Sus scrofa U2SURP, U2 snRNP associated SURP domain containing [A0A287BSM7]

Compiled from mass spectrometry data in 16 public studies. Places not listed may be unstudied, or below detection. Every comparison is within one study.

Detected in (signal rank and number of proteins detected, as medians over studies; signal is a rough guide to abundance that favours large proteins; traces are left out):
- peripheral blood mononuclear cells  #820 of 2800 (1 study)
- granulosa cells  #1100 of 4300 (1 study)
- pancreatic ductal organoids  #1900 of 8300 (1 study)
- endometrium  #1600 of 5100 (1 study)
- lung  #1800 of 6100 (1 study)
- pancreas  #2000 of 6500 (2 studies, 1000 to 3000)
- airway leukocytes  #1400 of 2400 (1 study)
- cecum  #1700 of 3500 (1 study)
- duodenum  #1900 of 3500 (1 study)
- anterior pituitary cells  #2600 of 6400 (1 study)
- lung  #2500 of 4600 (1 study)
- ileum  #2200 of 3300 (1 study)
- liver  #2900 of 5600 (1 study)
- cerebral cortex  #2700 of 4600 (1 study)
- proximal colon  #2400 of 3500 (1 study)
- left atrium  #2900 of 5200 (1 study)
- left ventricle  #3000 of 5000 (1 study)
- right atrium  #3000 of 5200 (1 study)
- right ventricle  #3100 of 5000 (1 study)
- pituitary gland  #3600 of 6400 (1 study)
- longissimus dorsi muscle  #3400 of 5100 (1 study)